HMOX1 (Heme oxygenase 1), Gallus gallus

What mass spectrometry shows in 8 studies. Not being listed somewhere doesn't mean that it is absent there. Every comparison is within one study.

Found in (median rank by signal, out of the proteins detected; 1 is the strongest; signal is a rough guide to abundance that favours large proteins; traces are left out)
  DF-1 cells (Gallus gallus with Infectious bursal disease virus)  #560 of 2900 (1 study)
  liver  #880 of 5300 (1 study)
  DF-1 cells  #670 of 2800 (1 study)
  embryonic fibroblasts  #820 of 2300 (1 study)
  DT40 cells  #1500 of 5100 (2 studies, 1400 to 1600)
  bursa of Fabricius (Gallus gallus with Reticuloendotheliosis virus)  #2000 of 5600 (1 study)
  chondrogenic micromass culture  #3400 of 5900 (1 study)

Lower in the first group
  day 6 vs day 1 of chondrogenic culture, in chondrogenic micromass cultures from chicken embryonic limb bud chondroprogenitor cells: 3.1× (n=3)

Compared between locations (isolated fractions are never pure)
  migrasomes (collagen) vs cell body, in Gallus gallus embryo cells: 2.8× lower (n=3)
  migrasomes (trypsin) vs cell body, in Gallus gallus embryo cells: 2.9× lower (n=2)